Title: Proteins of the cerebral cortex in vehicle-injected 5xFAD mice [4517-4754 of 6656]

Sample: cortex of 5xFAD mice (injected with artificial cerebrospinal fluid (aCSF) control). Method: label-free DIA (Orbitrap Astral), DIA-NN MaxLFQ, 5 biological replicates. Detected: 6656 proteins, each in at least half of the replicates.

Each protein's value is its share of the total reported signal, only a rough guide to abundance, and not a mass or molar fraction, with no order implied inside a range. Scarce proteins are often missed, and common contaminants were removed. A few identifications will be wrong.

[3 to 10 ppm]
Gene name	Protein id
Aaas	P58742
Aarsd1	Q3THG9
Abcc5	Q9R1X5
Acbd5	Q5XG73
Adck5	Q80V03
Adcy1	O88444
Adgrb2	Q8CGM1
Adgrb3	Q80ZF8
Agap1	Q8BXK8
Ank3	A0A087WNU5
Ankrd45	Q810N6
Arhgap21	Q6DFV3
Arhgef1	Q61210
Asb6	Q91ZU1
Asphd2	Q80VP9
Astn2	Q80Z10
Atn1	O35126
Atp2a3	Q64518
Atp7a	Q64430
Atrnl1	Q6A051
Axl	Q00993
Bco2	Q99NF1
Birc6	O88738
Ca11	O70354
Cartpt	P56388
Casp1	P29452
Ccdc127	Q3TC33
Ccdc167	Q9D162
Cdk9	Q99J95
Cdkn2d	Q60773
Cetn3	O35648
Cfap20	Q8BTU1
Cfh	P06909
Ciao3	Q7TMW6
Clmp	Q8R373
Clpx	Q9JHS4
Cox16	Q9CR63
Cox4i2	Q91W29
Csde1	Q91W50
Ctps2	P70303
Cwc15	Q9JHS9
Daam2	Q80U19
Ddx17	Q501J6
Dhrs4	Q99LB2
Dlgap2	Q8BJ42
Dnaja1	P63037
Dnaja4	Q9JMC3
Dock10	Q8BZN6
Dph6	Q9CQ28
Dusp7	Q91Z46
Ecm1	Q61508
Edem3	Q2HXL6
Efcab14	Q8BGQ6
Eif3a	P23116
Etnppl	Q8BWU8
Fam117b	Q3U3E2
Fam174a	Q9D3L0
Fam20b	Q8VCS3
Fdxr	Q61578
Fgg	Q8VCM7
Fkbpl	O35450
Focad	A2AKG8
Gabra3	P26049
Galnt17	Q7TT15
Gcc1	Q9D4H2
Glcci1	Q8K3I9
Glce	Q9EPS3
Gle1	Q8R322
Gls2	Q571F8
Glyctk	Q8QZY2
Gmfg	Q9ERL7
Gpc4	P51655
Grik2	P39087
Gstm6	O35660
Gtf3c3	Q3TMP1
Hddc3	Q9D114
Hdlbp	Q8VDJ3
Heatr5a	Q5PRF0
Hp1bp3	Q3TEA8
Hps6	Q8BLY7
Ifih1	Q8R5F7
Igfbp6	P47880
Ighg2c	A0A0A6YY53
Igkv1-117	A0A140T8M0
Igsf3	Q6ZQA6
Inafm2	A0A1L1STD6
Inpp4b	Q6P1Y8
Ints1	Q6P4S8
Ints12	Q9D168
Ints5	Q8CHT3
Irak4	Q8R4K2
Itgax	Q9QXH4
Itih2	Q61703
Itsn1	Q9Z0R4
Kctd17	E0CYQ0
Khk	A0A0J9YTU1
Kif13b	A0A286YCV9
Kif3b	Q61771
Klhl11	Q8CE33
Kmt2a	P55200
Lama4	P97927
Lamb1	P02469
Lrfn2	Q80TG9
Mad2l1bp	Q9DCX1
Man1c1	Q6NXK9
Marchf6	Q6ZQ89
Matr3	Q8K310
Mcfd2	Q8K5B2
Mcur1	Q9CXD6
Med15	Q924H2
Men1	O88559
Mettl26	Q9DCS2
Mgat5	Q8R4G6
Micu1	Q8VCX5
Mlc1	Q8VHK5
Mpdz	Q8VBX6
Mrpl22	Q8BU88
Mrpl41	Q9CQN7
Mrps27	Q8BK72
Mrtfa	Q8K4J6
Msh2	P43247
Mtfr1l	Q9CWE0
Mtrex	Q9CZU3
Mvb12b	Q6KAU4
Myef2	Q8C854
Naa10	Q9QY36
Ncoa7	Q6DFV7
Ndst1	Q3UHN9
Nhej1	Q3KNJ2
Nit1	Q8VDK1
Nkiras2	Q9CR56
Nop56	Q9D6Z1
Nsg1	Q62092
Nsun2	Q1HFZ0
Nubpl	Q9CWD8
Nudt12	Q9DCN1
Nudt16l1	Q8VHN8
Oard1	Q8R5F3
Odr4	Q4PJX1
P2rx4	Q9JJX6
Parp14	Q2EMV9
Pcdhga2	Q91XY6
Pcid2	Q8BFV2
Pcsk1	P63239
Pdcd1	Q02242
Pdlim4	P70271
Pelp1	Q9DBD5
Pex3	Q9QXY9
Pgm5	Q8BZF8
Pi4kb	Q8BKC8
Pigo	Q9JJI6
Pla1a	Q8VI78
Plcb2	A3KGF7
Polb	Q8K409
Ppic	P30412
Ppp1r12c	Q3UMT1
Ppp1r9b	Q6R891
Psmd4	O35226
Ptgis	O35074
Ptprk	P35822
Ptprt	Q99M80
Ptrh2	Q8R2Y8
Pum1	Q80U78
Q922M7	Q922M7
Q9D7E4	Q9D7E4
Qpctl	Q8BH73
Qsox2	Q3TMX7
Ranbp6	Q8BIV3
Rdh12	Q8BYK4
Retsat	Q64FW2
Rfx1	P48377
Rgs7bp	Q8BQP9
Rnf130	Q8VEM1
Rpl23a	P62751
Rpl7	P14148
Rps2	P25444
Rras2	P62071
Rwdd2a	Q9D9S3
Safb	D3YXK2
Sart3	Q9JLI8
Serping1	P97290
Sez6	Q7TSK2
Slc45a1	Q8BIV7
Slc4a2	P13808
Slc9a8	Q8R4D1
Slc9a9	Q8BZ00
Slitrk3	Q810B9
Slitrk4	Q810B8
Smg1	Q8BKX6
Snph	Q80U23
Snrpb	P27048
Sod3	O09164
Spock1	Q62288
Sptlc1	O35704
Sra1	Q80VJ2
Srd5a3	Q9WUP4
Srp14	P16254
Srrt	Q99MR6
Ssh3	Q8K330
Syngap1	F6SEU4
Taf9	Q8VI33
Tap1	P21958
Tdrkh	Q80VL1
Telo2	Q9DC40
Terf2ip	Q91VL8
Tjp1	P39447
Tle4	Q62441
Tlnrd1	Q9ERE8
Tm7sf3	Q9CRG1
Tmed2	Q9R0Q3
Tmem132d	Q76HP3
Tp53rkb	Q99PW4
Trabd	Q99JY4
Trex1	Q91XB0
Trim33	Q99PP7
Trpv2	Q9WTR1
Ttc33	Q9D6K7
Ttc7b	E9Q6P5
Tubgcp4	Q9D4F8
U2af2	P26369
Ube3b	Q9ES34
Ugt1a6	Q64435
Unc119b	Q8C4B4
Usp25	P57080
Utrn	E9Q6R7
Vipas39	Q8BGQ1
Vps13b	Q80TY5
Vps33a	Q9D2N9
Wdr26	Q8C6G8
Wdr45b	Q9CR39
Wdsub1	Q9D0I6
Wtap	Q9ER69
Xkr4	Q5GH67
Xxylt1	Q3U4G3
Yap1	P46938
Ydjc	Q14BV6
Yme1l1	O88967
Zdhhc6	Q9CPV7